# CPSF7, Cleavage and polyadenylation specific factor 7 in Bos taurus [F1MU62]

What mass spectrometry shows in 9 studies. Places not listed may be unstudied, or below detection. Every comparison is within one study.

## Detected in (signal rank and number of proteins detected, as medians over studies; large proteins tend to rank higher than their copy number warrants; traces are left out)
MDBK cells | #750 of 3100 (1 study)
MDBK cells (Bos taurus with Caprine alphaherpesvirus 1) | #750 of 3100 (1 study)
myoblasts | #1500 of 4800 (1 study)
blastocyst | #1200 of 2000 (1 study)
kidney | #2100 of 5200 (1 study)
granulosa cells | #2200 of 4100 (1 study)
anterior pituitary | #2200 of 3800 (1 study)
rumen epithelium | #2000 of 3000 (1 study)
testis | #2900 of 4400 (1 study)

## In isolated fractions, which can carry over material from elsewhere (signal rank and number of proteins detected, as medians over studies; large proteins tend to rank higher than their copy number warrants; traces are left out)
endometrium, decellularized extracellular matrix | #550 of 1900 (1 study)

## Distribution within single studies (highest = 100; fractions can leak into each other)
endometrium decellularized extracellular matrix 100, oviduct decellularized extracellular matrix 46, ovarian medulla decellularized extracellular matrix 36, ovarian cortex decellularized extracellular matrix 35

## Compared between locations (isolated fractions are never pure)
Bos taurus decellularized extracellular matrix | endometrium vs oviduct | 2.1× higher (n=10)